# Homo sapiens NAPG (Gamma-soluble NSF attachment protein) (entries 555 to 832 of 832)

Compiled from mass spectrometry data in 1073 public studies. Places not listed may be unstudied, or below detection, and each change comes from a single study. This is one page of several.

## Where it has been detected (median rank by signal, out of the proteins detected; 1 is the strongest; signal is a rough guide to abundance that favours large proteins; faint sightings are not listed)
- pelvis: #2700 of 5400 (1 study)
- MFM223 and MDA-MB-231 cells: #3000 of 6900 (1 study)
- A375 cells: #2900 of 6100 (11 studies, middle half 1900 to 3100)
- BLM cells: #3200 of 7700 (1 study)
- SCC13 cells: #2400 of 4400 (1 study)
- THP-1 cells (Homo sapiens with Semliki Forest virus): #2600 of 4900 (1 study)
- MOLT-16 cells: #2100 of 3400 (1 study)
- HaCaT cells: #3400 of 8400 (3 studies, 2200 to 3600)
- heart: #2400 of 4200 (3 studies, 650 to 2400)
- HGEK-16 gingival keratinocytes: #2100 of 3100 (1 study)
- CCRF-CEM cells: #2200 of 3600 (1 study)
- T cells: #2200 of 3300 (4 studies, 1200 to 2300)
- chronic lymphocytic leukemia cells: #2400 of 4000 (2 studies, 2100 to 2700)
- AML blasts: #2800 of 5800 (2 studies, 2400 to 3200)
- retinal pigment epithelium: #3200 of 7100 (1 study)
- lung adenocarcinoma cells: #3200 of 7100 (2 studies, 3000 to 3400)
- memory T cells: #2800 of 5500 (1 study)
- breast: #3100 of 6600 (2 studies, 2900 to 3300)
- induced regulatory T cells: #2200 of 3500 (1 study)
- brainstem organoids: #2100 of 3000 (1 study)
- KGN cells: #2400 of 4100 (3 studies, 2400 to 2500)
- myotubes: #2700 of 4800 (1 study)
- PEER cells: #2200 of 3400 (1 study)
- OCI-AML5 cells: #3000 of 5900 (1 study)
- endothelial cells: #2500 of 4300 (1 study)
- CD4+ CAR-T cells: #2800 of 5100 (1 study)
- EOL-1 cells: #3000 of 5900 (1 study)
- H226 cells: #2200 of 3100 (1 study)
- NCI-H292 cells: #3000 of 6000 (1 study)
- mature monocyte-derived dendritic cells: #2400 of 3800 (1 study)
- QBI-293 cells: #3300 of 7000 (1 study)
- SK-MEL-147 cells: #3500 of 8000 (1 study)
- pelvis bone marrow: #2900 of 5500 (1 study)
- KURAMOCHI cells: #2800 of 5100 (1 study)
- LS174T cells: #2700 of 4700 (2 studies, 1600 to 3800)
- patient-derived glioblastoma cells: #2500 of 4100 (1 study)
- RH36 cells: #2600 of 4300 (1 study)
- brain organoids (Homo sapiens with Oropouche virus): #2900 of 5200 (1 study)
- HEK293A cells: #2600 of 4400 (1 study)
- mature monocyte-derived dendritic cells (Homo sapiens with human herpesvirus 1): #2500 of 3800 (1 study)
- SK-N-BE(2)-C cells: #2800 of 4700 (1 study)
- monocyte-derived mature dendritic cells (Homo sapiens with Human alphaherpesvirus 1): #2500 of 3900 (1 study)
- SW1463 cells: #3700 of 8600 (1 study)
- iPSC-derived retinal pigment epithelium: #3500 of 7600 (1 study)
- skull bone marrow: #2700 of 4300 (1 study)
- blastocyst: #3100 of 5800 (1 study)
- Expi293F cells: #2400 of 3400 (1 study)
- stem cell-derived cardiomyocyte aggregates: #2600 of 4000 (1 study)
- SK-N-BE(2) cells: #3300 of 6800 (2 studies, 2600 to 4100)
- GP2d cells: #3200 of 6200 (1 study)
- iPSC-derived endothelial cells: #3300 of 6700 (1 study)
- JHOC-5 cells: #3400 of 6900 (2 studies, 2600 to 4200)
- A549 cells (Homo sapiens with Influenza B virus): #3000 of 5300 (1 study)
- hepatocyte spheroids: #2500 of 3700 (1 study)
- naive T cells: #3000 of 5400 (1 study)
- QH cells: #2400 of 3500 (1 study)
- pancreatic islets: #2800 of 4700 (3 studies, 2200 to 3300)
- monocyte-derived mature dendritic cells: #2600 of 3900 (1 study)
- ovarian carcinoma: #2700 of 4400 (1 study)
- NLF cells: #2500 of 3600 (1 study)
- honeycomb cyst airway: #2500 of 3500 (1 study)
- H4 cells: #3000 of 5100 (1 study)
- stem cell-derived islets: #2900 of 4700 (1 study)
- NCI-H1975 cells: #3700 of 7900 (1 study)
- monocyte-derived mature dendritic cells (Homo sapiens with Human alphaherpesvirus 2): #2600 of 3900 (1 study)
- A549-ACE2 cells (Homo sapiens with Severe acute respiratory syndrome coronavirus 2): #3200 of 5700 (3 studies, 2400 to 3700)
- mature monocyte-derived dendritic cells (Homo sapiens with human herpesvirus 2): #2600 of 3800 (1 study)
- HUVEC-CS cells: #3300 of 5900 (1 study)
- OV231 cells: #3600 of 7200 (1 study)
- A375R cells: #3200 of 5600 (1 study)
- NCI-H660 cells: #4200 of 9500 (1 study)
- bronchoalveolar lavage fluid: #2900 of 4600 (1 study)
- KM12C cells: #3600 of 6800 (1 study)
- CD8+ CAR-T cells: #3600 of 6400 (1 study)
- NT2-D1 cells: #3100 of 4800 (1 study)
- A549-ACE2 cells: #3400 of 5700 (3 studies, 2500 to 3800)
- BE(2)-C cells: #3900 of 7400 (1 study)
- KG-1a cells: #3500 of 6000 (1 study)
- pluripotent stem cells: #3400 of 5600 (1 study)
- LM3 cells: #3300 of 5300 (1 study)
- vertebra bone marrow: #3400 of 5400 (1 study)
- LGG275 astrocytoma cells: #3400 of 5300 (1 study)
- placenta barrier model: #3900 of 7000 (1 study)
- OVSAHO cells: #3300 of 5000 (1 study)
- HaCaT cells (Homo sapiens with Human alphaherpesvirus 1): #3600 of 5800 (1 study)
- KM12SM cells: #3900 of 6700 (1 study)
- pancreatic stroma: #3500 of 5300 (1 study)
- Burkitt lymphoma tumor: #3400 of 4900 (1 study)
- OE33 cells: #3600 of 5500 (1 study)
- D283 Med cells: #4800 of 9600 (1 study)
- KM12L4a cells: #3700 of 5600 (1 study)
- HEK293T cells (Homo sapiens with Severe acute respiratory syndrome coronavirus 2): #3600 of 5200 (1 study)
- DKFZ-BT40 cells: #3800 of 5600 (1 study)
- metastatic pancreatic ductal adenocarcinoma tumor: #4200 of 7000 (1 study)
- A549-ACE2 cells (Homo sapiens with Severe acute respiratory syndrome-related coronavirus): #3900 of 5700 (1 study)
- skin tumor: #4400 of 6500 (1 study)
- thoracic aorta: #4700 of 6800 (1 study)

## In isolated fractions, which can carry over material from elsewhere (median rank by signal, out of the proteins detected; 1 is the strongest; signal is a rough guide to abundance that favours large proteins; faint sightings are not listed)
- seminal plasma, extracellular vesicles: #120 of 2200 (1 study)
- brain white matter, myelin: #190 of 4600 (1 study)
- hippocampus, RIPA buffer extract: #210 of 4200 (1 study)
- K562 cells, lysosomes: #230 of 3700 (1 study)
- spinal cord, synaptoneurosomes: #350 of 5500 (1 study)
- metastatic melanoma tissue, extracellular vesicles: #390 of 6000 (1 study)
- K562 cells, lysosomal insoluble fraction: #320 of 3600 (1 study)
- PANC-1 cells, extracellular vesicles: #290 of 2500 (1 study)
- cerebral cortex, synaptoneurosomes: #500 of 5400 (1 study)
- frontal cortex, aggregate-depleted supernatant: #290 of 1500 (1 study)
- white matter, extracellular vesicles: #440 of 3500 (1 study)
- brain, extracellular vesicles: #400 of 2400 (2 studies, 360 to 450)
- retina, RIPA buffer extract: #670 of 4600 (1 study)
- angular gyrus, sarkosyl-insoluble fraction: #860 of 7500 (1 study)
- A549 cells, late endosomes (Homo sapiens with Influenza A virus): #870 of 7200 (1 study)
- brain, sarkosyl-insoluble fraction: #530 of 2500 (1 study)
- HIPEC cells, extracellular vesicles: #530 of 2200 (1 study)
- fibroblasts, cytosol (Homo sapiens with Murine respirovirus): #900 of 5900 (1 study)
- HIPEC cells, extracellular vesicles (Homo sapiens with Human betaherpesvirus 5): #570 of 2300 (1 study)
- SW480 cells, extracellular vesicles: #540 of 2000 (1 study)
- iPSC-derived astrocytes, extracellular vesicles: #730 of 3600 (1 study)
- fibroblasts, cytosol: #980 of 6100 (1 study)
- K562 cells, mitochondria: #720 of 3100 (1 study)
- HEK293T cells, lysosomes: #680 of 2700 (1 study)
- iPSC-derived astrocytes, extracellular vesicles (Homo sapiens with JC polyomavirus): #780 of 3600 (1 study)
- Jurkat cells, extracellular vesicles: #920 of 4600 (1 study)
- A549 cells, early endosomes (Homo sapiens with Influenza A virus): #1200 of 7400 (1 study)
- neuroblastoma xenograft, plasma membrane: #920 of 4400 (1 study)
- U2OS cells, nucleus: #800 of 3100 (1 study)
- amniotic fluid, extracellular vesicles: #880 of 3400 (1 study)
- retina, lysis buffer extract: #1000 of 4400 (1 study)
- HEK293T cells, microsomes: #1400 of 6400 (1 study)
- HEK293T cells, REEP5-positive ER membrane vesicles: #1000 of 3700 (1 study)
- fibroblasts, organelles: #1400 of 6700 (1 study)
- HEK293T cells, extracellular vesicles: #1100 of 4200 (1 study)
- U2OS cells, mitochondria-enriched membranes: #1100 of 3900 (1 study)
- hippocampus, lysis buffer extract: #1200 of 4300 (1 study)
- retinal pigment epithelium, mitochondria-enriched fraction: #1200 of 4100 (1 study)
- fibroblasts, organelles (Homo sapiens with Murine respirovirus): #1600 of 6700 (1 study)
- Huh7 cells, cytoplasm: #1400 of 5700 (1 study)
- IMR-90 cells, soluble fraction: #1600 of 7100 (1 study)
- LAPC-4 cells, extracellular vesicles: #1500 of 5600 (1 study)
- NB-EBC1 cells, plasma membrane: #1400 of 5000 (1 study)
- HEK293 cells, mitochondria: #1700 of 7000 (2 studies, 1600 to 1800)
- K562 cells, NP-40-soluble fraction: #1500 of 5400 (1 study)
- HBEC34-KT cells, culture medium: #1500 of 5000 (1 study)
- foreskin fibroblasts, cytoplasm: #1600 of 5900 (1 study)
- glioblastoma cells, mitochondria-associated membranes: #2100 of 7500 (1 study)
- IMR-90 cells, insoluble fraction: #2100 of 7300 (1 study)
- engineered vascular tissue, soluble extract: #2300 of 8100 (1 study)

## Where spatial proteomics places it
- cytoplasm (UniProt gives membrane and Golgi): MRC-5 cells, fibroblasts
- plasma membrane: MRC-5 cells, fibroblasts

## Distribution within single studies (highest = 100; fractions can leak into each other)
- SUM149PT cells 100, HCC38 cells 95, HCC1143 cells 91, MDA-MB-157 cells 64, down to T47D cells 41
- MDA-MB-468 cells 100, HCC1937 cells 61, MDA-MB-231 cells 43, MDA-MB-453 cells 42, down to HCC2157 cells 25
- HT-29 cells 100, RKO cells 49, induced pluripotent stem cells 41
- UT-7 cells 100, OCI-AML3 cells 76, MM1 cells 73, Mono-Mac-6 cells 69, down to KG-1a cells 23
- SK-MEL-1 cells 100, G-361 cells 92, RPMI-7951 cells 69, SK-MEL-3 cells 65, down to A375 cells 29
- TT cells 100, COR-L24 cells 78, SU.86.86 cells 65, KYSE-270 cells 48
- fractions of trophectoderm stem cells: extracellular vesicles 100, whole 39, nanovesicles 25
- Jurkat cells 100, SK-N-AS cells 74, CAL-33 cells 62, HEK293T cells 36
- U2OS cells 100, RPE1 cells 57, HCT116 cells 40, HEK293T cells 34
- SNU-182 cells 100, SNU-387 cells 95, PLC/PRF/5 cells 91, HLE cells 81, down to Hep3B cells 21
- SK-MEL-2 cells 100, LPS141 cells 87, K562 cells 81, MCF7 cells 75, down to NCI-H1975 cells 37
- SW1990 cells 100, Panc 10.05 cells 42, AsPC-1 cells 33, PANC-1 cells 31, down to MIA PaCa-2 cells 18
- SNU-182 cells 100, SNU-387 cells 93, PLC/PRF/5 cells 91, HLE cells 82, down to Hep3B cells 21
- CaOV3 cells 100, SK-OV-3 cells 62, NIH:OVCAR-3 cells 60, ES-2 cells 54, down to IGROV1 cells 18
- NOMO-1 cells 100, K562 cells 88, MOLM-16 cells 47
- MDA-MB-231 cells 100, BT-549 cells 89, MCF10A cells 42
- fractions of HEK293T cells: microsomes 100, REEP5-positive ER membrane vesicles 86, whole 32
- fractions of HEK293T cells: microsomes 100, SEC61b-positive ER membrane vesicles 59, whole 41

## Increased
- primary human brain astrocytes cultured from healthy cortical tissue | SARS-CoV-2 infection vs mock | 1.3× (n=3)
- primary B cells isolated from human peripheral blood and cultured | EBV infection (4 days) vs uninfected | 1.4× (n=3)
- primary B cells isolated from human peripheral blood and cultured | EBV infection (14 days) vs uninfected | 1.4× (n=3)
- primary B cells isolated from human peripheral blood and cultured | EBV infection (28 days) vs uninfected | 1.6× (n=3)
- human BT474 breast cancer cells | 20 µM E2 vs untreated | 1.6× (n=4)
- human BT-549 breast cancer cells vs human MCF-10A breast epithelial cells | BT-549 triple-negative breast cancer cells vs non-tumorigenic MCF-10A cells | 2.1× (n=9)
- human cerebral organoids derived from stem cells | day 70 vs day 0 of differentiation | 1.4× (n=4)
- human cerebral organoids derived from stem cells | day 120 vs day 0 of differentiation | 1.6× (n=4)
- 10-week cortical organoids differentiated from human induced pluripotent stem cells vs human induced pluripotent stem cells (UCLiOO017-A-1 line) | cortical organoids (IDMA medium) vs undifferentiated iPSCs | 2.1× (n=3)
- 10-week cortical organoids differentiated from human induced pluripotent stem cells vs human induced pluripotent stem cells (UCLiOO017-A-1 line) | cortical organoids (BrainPhys medium) vs undifferentiated iPSCs | 2.8× (n=3)
- human neural stem cells differentiated in culture for 14 days vs human neural stem cells in culture | 14 days of differentiation (PBS) vs undifferentiated | 1.8× (n=3)
- human HCT116 colorectal cancer cells | BRG1 knockout after 8 months vs early time point | 1.9× (n=2)
- human induced pluripotent stem cells undergoing hepatogenic differentiation | day 12 of hepatogenic differentiation vs day 0 undifferentiated | 2× (n=4)
- human HL-60 cells | ATRA (10 µM, 72 h) vs no ATRA, wild type | 1.8× (n=2)
- human HT-1080 fibrosarcoma cells | miR-940 overexpression vs control pre-miR transfection | 2.4× (n=4)
- human HT-29 colorectal adenocarcinoma cells | 50 µM mitragynine (24 h) vs DMSO vehicle | 1.6× (n=5)
- human imBMEP-A immortalized bone marrow erythroid progenitor cells | day 7 vs day 0 of differentiation | 2× (n=8)
- induced hepatocytes differentiated from human iPSCs in culture vs human induced pluripotent stem cells | induced hepatocytes vs iPSCs, both control | 2.3× (n=5)
- human hiPSC-derived Ngn2-induced neurons vs human hiPSCs | Ngn2-induced neurons (18 days) vs hiPSCs | 2.2× (n=2)
- H9 human embryonic stem cells differentiating into induced neurons by NGN2 induction | day 10 vs day 0 of neuronal differentiation | 1.4× (n=2)
- H9 human embryonic stem cells differentiating into induced neurons by NGN2 induction | day 12 vs day 0 of neuronal differentiation | 1.4× (n=2)
- human iPSC-derived NGN2-induced glial-free excitatory neurons (igNeurons) differentiated from iPSCs | 9 days of differentiation vs undifferentiated iPSCs | 3.1× (n=3)
- human iPSC-derived NGN2-induced glial-free excitatory neurons (igNeurons) differentiated from iPSCs | day 40 neurons vs undifferentiated iPSCs | 6.1× (n=3)
- human iPSC-derived cells carrying doxycycline-inducible NGN2, cultured feeder-free | day 7 of neuronal induction vs undifferentiated iPSCs | 3.3× (n=3)
- human iPSC-derived cells carrying doxycycline-inducible NGN2, cultured feeder-free | day 14 of neuronal induction vs undifferentiated iPSCs | 2.9× (n=3)
- human KOLF2.1J iPSCs differentiated into neurons in culture | day 7 of neuronal differentiation vs undifferentiated iPSCs | 2× (n=5)
- human KOLF2.1J iPSCs differentiated into neurons in culture | day 10 of neuronal differentiation vs undifferentiated iPSCs | 3.2× (n=5)
- human KOLF2.1J iPSCs differentiated into neurons in culture | day 14 of neuronal differentiation vs undifferentiated iPSCs | 3.3× (n=5)
- human KOLF2.1J iPSCs differentiated into neurons in culture | day 21 of neuronal differentiation vs undifferentiated iPSCs | 3.8× (n=5)
- human KOLF2.1J iPSCs differentiated into neurons in culture | day 28 of neuronal differentiation vs undifferentiated iPSCs | 4.6× (n=5)
- human NGN3-inducible iPSC-derived neurons (NGN3m line) differentiated in culture | day 3 vs day 0 of doxycycline-induced NGN3 differentiation | 2× (n=3)
- human NGN3-inducible iPSC-derived neurons (NGN3m line) differentiated in culture | day 5 vs day 0 of doxycycline-induced NGN3 differentiation | 2× (n=3)
- human Ff-I01 iPSCs differentiated into hepatocyte-like cells in 2D culture | day 21 of differentiation vs day 0 iPSCs | 1.6× (n=3)
- human KGN granulosa tumor cells | PUM2 siRNA vs non-targeting siRNA | 1.6× (n=3)
- adjacent non-tumour kidney tissue from patients with chromophobe renal cell carcinoma | chromophobe renal cell carcinoma tumour vs adjacent healthy kidney tissue | 2.5× (n=10)
- human LUHMES cells differentiated towards neurons in culture | day 15 of differentiation vs day 0, wild type | 2.6× (n=3)
- human MDA-MB-231 breast cancer cells vs human MCF-10A breast epithelial cells | MDA-MB-231 triple-negative breast cancer cells vs non-tumorigenic MCF-10A cells | 2.4× (n=9)
- human MDA-MB-231 triple-negative breast cancer cells | radioresistant vs parental (radiosensitive) | 1.6× (n=3)
- human iPSC-derived patterned motor neurons | differentiation time point 10 vs time point 1 | 3.4× (n=2)
- primary human myotubes differentiated in culture from skeletal muscle myoblasts in serum-free medium | IGF1 supplementation vs none, day 5 of differentiation | 1.5× (n=4)
- primary human myotubes differentiated in culture from skeletal muscle myoblasts in serum-free medium | day 10 vs day 1 of differentiation, without IGF1 | 1.5× (n=4)
- primary human myotubes differentiated in culture from skeletal muscle myoblasts in serum-free medium | day 10 vs day 1 of differentiation, with IGF1 | 1.6× (n=4)
- human RPE1 cells arrested in G1 with palbociclib | palbociclib alone (enlarged) vs palbociclib plus Torin1 for 6 days | 1.3× (n=3)
- human RPTEC/TERT1 renal proximal tubular epithelial cells | FLCN knockout vs FLCN wild-type | 1.9× (n=3)
- human SH-SY5Y neuroblastoma cells | differentiated vs undifferentiated, wild type | 1.8× (n=3)
- human SUM159 breast cancer cells | MZ1-resistant vs parental | 1.7× (n=4)
- culture supernatant of human THP-1 cells | TNF plus cycloheximide (4 h) vs before treatment | 2× (n=4)
- human U-2 OS osteosarcoma cells | CPSF6 knockdown vs non-silencing control, both at 37 °C | 1.7× (n=4)
- human U-2 OS osteosarcoma cells | CPSF6 knockdown vs non-silencing control, both at 39 °C | 1.7× (n=4)
- chromatin fraction of human U2OS cells | H2O2 (60 min) vs untreated | 1.8× (n=4)

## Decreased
- human A549 lung carcinoma cells | PRDX6 knockdown vs control siRNA, both with 4 Gy ionizing radiation | 1.6× (n=3)
- human neocortex-derived neuroepithelial stem cell cultures | 30 days of differentiation vs undifferentiated stem cells | 1.6× (n=3)
- human DLD-1 colorectal cancer cells | miR-497-5p mimic vs negative control mimic | 1.7× (n=3)
- human HCC827 lung adenocarcinoma cells | gefitinib-resistant HCC827/GR vs parental HCC827 | 2.2× (n=3)
- human Flp-In T-REx HEK293 cells inducibly expressing V5-FLAG-tagged GCase or empty vector | E326K GCase overexpression vs empty vector | 1.3× (n=2)
- hepatic progenitor cells (day 9 of differentiation) derived from human embryonic stem cells | HNF4A DNA-binding domain deletion vs wild type, at day 9 | 1.6× (n=4)
- infrarenal abdominal aorta tissue from human adults | aneurysm tissue without thrombus vs control aorta | 2.4× (n=5)
- human iPSC-derived cardiomyocytes | day 60 vs day 5 of maturation, cTnC D65A mutant | 2.6× (n=3)
- human K029A melanoma cells | chronic BRAF-inhibitor resistant vs parental, both DMSO-treated | 2.3× (n=3)
- immortalized human KM155C25 skeletal muscle satellite cells | differentiation day 2 (48 h) vs proliferating myoblasts (day -1) | 1.3× (n=3)
- human MDA-MB-231 breast cancer cells | CASP3 shRNA vs scrambled shRNA, 3 days after transduction | 1.3× (n=2)
- human MDA-MB-231BR breast cancer cells | Plasmax vs DMEM culture medium | quantified only in DMEM (n=3)
- human RKO colorectal cancer cells | miR-195-5p mimic vs negative control mimic | 1.9× (n=3)
- human RKO colorectal cancer cells | miR-497-5p mimic vs negative control mimic | 1.8× (n=3)
- human SW1222 colorectal cancer cells | hypoxia vs normoxia, both at pH 7.4 | 1.5× (n=3)
- human SW620 colorectal adenocarcinoma cells vs human SW480 colorectal adenocarcinoma cells | SW620 vs SW480 cells | 2× (n=3)

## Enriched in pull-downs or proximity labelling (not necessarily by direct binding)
- GFP-nanobody pull-downs from human endothelial cells expressing mEGFP-tagged proteins | mEGFP-STXBP5 VAMP-like domain pull-down vs mEGFP alone | quantified only in VLD pull-down (n=3)
- lysosome immunoprecipitates (LysoIP, HA-tagged) from patient-derived glioblastoma stem-like cells vs FLAG-tag control immunoprecipitates from patient-derived glioblastoma stem-like cells | HA lysosome IP vs FLAG control IP, both mepazine-treated | quantified only in HA mepazine (n=4)
- anti-FLAG pull-downs from human HEK293 cells | FLAG-ACAD11 pull-down vs empty vector control pull-down | 6.5× (n=5)
- streptavidin pull-downs of APEX2-biotinylated proteins from human HEK293 Flp-In cells | DOR-APEX2 pull-down vs cytoplasmic GFP-APEX2 pull-down, both with non-targeting siRNA | 4.7× (n=3)
- GFP-Trap pull-downs from human HEK293 cells overexpressing EGFP-tagged constructs | EGFP-MAST1 truncation mast27 pull-down vs EGFP alone | 26× (n=3)
- GFP-Trap pull-downs from human HEK293 cells overexpressing EGFP-tagged constructs | EGFP-MAST1 truncation mast116 pull-down vs EGFP alone | 26× (n=3)
- GFP-Trap pull-downs from human HEK293 cells overexpressing EGFP-tagged constructs | EGFP-MAST1 truncation mast168 pull-down vs EGFP alone | 27× (n=3)
- antibody-guided proximity-labeling pull-downs from human HEK293T cells | anti-SSBP1 antibody vs control IgG | quantified only in SSBP1 antibody (n=3)
- antibody-guided proximity-labeling pull-downs from human HEK293T cells | anti-TOMM20 antibody vs control IgG | 6.5× (n=3)
- lysosome immunoprecipitations from human 293T cells expressing tagged TMEM192 | TMEM192-3xHA vs TMEM192-2xFLAG IP, in parental cells | 18× (n=4)
- lysosome immunoprecipitations from human 293T cells expressing tagged TMEM192 | TMEM192-3xHA vs TMEM192-2xFLAG IP, in TECPR2 mutant cells | 80× (n=4)
- streptavidin pull-downs of APEX2-biotinylated proteins from human HEK293T cells | lysosomal APEX2 (LAMP1) vs cytosolic APEX2 (NES) | 2.8× (n=3)
- streptavidin pull-downs of APEX2-biotinylated proteins from human HEK293T cells | late endosome/lysosome APEX2 (LAMTOR1) vs cytosolic APEX2 (NES) | 4.6× (n=3)
- GFP-Trap pull-downs from lentivirally transduced human HUVECs | mEGFP-SEC22B pull-down vs mEGFP alone pull-down | quantified only in SEC22B-GFP (n=3)
- streptavidin pull-downs from human cells with doxycycline-induced NRAS Q61R expression after 14 days of senescence induction | 673A-Ald probe pull-down vs DMSO no-probe control | quantified only in 673A-Ald probe (n=4)
- streptavidin pull-downs from VPS37A knockout human U-2 OS cells expressing FLAG-APEX2, starved for 90 min | APEX2-LC3B pull-down vs APEX2 alone | quantified only in APEX2-LC3B (n=3)
- streptavidin pull-downs of biotinylated proteins from human U87-MG cells expressing doxycycline-induced MX2 constructs with TurboID | MX2-TurboID fusion vs TurboID released from MX2 (T2A control), no interferon | quantified only in MX2 -IFN (n=4)
- streptavidin pull-downs of biotinylated proteins from human umbilical vein endothelial cells (HUVEC) | Rab27a-APEX2 pull-down vs NES-APEX2 pull-down | 3.5× (n=3)
- streptavidin pull-downs of biotinylated proteins from human umbilical vein endothelial cells (HUVEC) | Rab3b-APEX2 pull-down vs NES-APEX2 pull-down | 4.3× (n=3)

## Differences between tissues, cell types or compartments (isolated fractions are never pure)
- Homo sapiens A549 cells | late vs early endosomes, infected without amphotericin B | 1.6× higher (n=3)
- extracellular vesicles isolated by density gradient from postmortem brain tissue of individuals with Alzheimer's disease | density fraction 7 (mitochondria-enriched EVs) vs fraction 4 (endo-lysosomal-enriched EVs) | 1.5× lower (n=8)
- extracellular vesicles isolated by density gradient from postmortem brain tissue of individuals with Alzheimer's disease | density fraction 8 vs fraction 1 | 1.7× lower (n=5)
- Homo sapiens CD4+ T cells | membrane/organelle fraction vs cytosol, resting cells | 1.7× higher (n=3)
- cortical brain tissue of healthy adult humans | isolated cerebral vessels vs bulk cortical tissue | 1.8× lower (n=4)
- Homo sapiens | fibroblasts vs iPSCs | 1.7× higher (n=3)
- Homo sapiens | foreskin fibroblasts vs H9 embryonic stem cells | 1.6× higher (n=3)
- Homo sapiens | foreskin fibroblasts vs HS980 embryonic stem cells | 1.5× higher (n=3)
- Homo sapiens foreskin fibroblasts | nuclear vs cytoplasmic fraction, mock-infected | 2.6× lower (n=3)
- human HEK293T cells expressing cleavable epitope-tagged REEP5 | microsomes vs cell lysate | 2.8× higher (n=3)
- human HEK293T cells expressing cleavable epitope-tagged SEC61b | microsomes vs cell lysate | 2.4× higher (n=3)
- Homo sapiens | HLE cells vs PH5CH hepatocytes | 1.9× higher (n=3)
- Homo sapiens | HT-29 cells vs iPSCs | 2.5× higher (n=3)
- extracellular vesicles from conditioned medium of human Jurkat cells | 100,000 g pellet vs 10,000 g pellet | 1.9× higher (n=3)
- Homo sapiens | KURAMOCHI vs NIHOVCAR3 cells | 1.6× lower (n=6)
- Homo sapiens | KURAMOCHI vs CAOV3 cells | 2.6× lower (n=6)
- Homo sapiens | hSYN1::dTomato+ neurons vs SOX2::EGFP+ progenitors at day 40 | 1.4× higher (n=3)
- Homo sapiens | hSYN1::dTomato+ neurons vs SOX2::EGFP+ progenitors at day 60 | 1.4× higher (n=3)
- Homo sapiens | stroma vs tumor epithelium | 1.6× lower (n=15)
- human SW480 colorectal cancer cells | small extracellular vesicles vs cell lysate | 2.2× higher (n=3)
- human SW480 colorectal cancer cells | large extracellular vesicles vs cell lysate | 2.2× higher (n=3)
- human SW620 colorectal cancer cells | small extracellular vesicles vs cell lysate | 4.2× higher (n=3)
- human SW620 colorectal cancer cells | large extracellular vesicles vs cell lysate | 4.6× higher (n=3)
- human SW620 colorectal cancer cells | small membrane-bound remnants vs cell lysate | 2.1× higher (n=3)
- Homo sapiens | fibroblast-like synoviocytes vs mesenchymal stromal cells | 1.5× lower (n=5)
- Homo sapiens trophectoderm stem cells | extracellular vesicles vs whole cell lysate | 2.5× higher (n=6)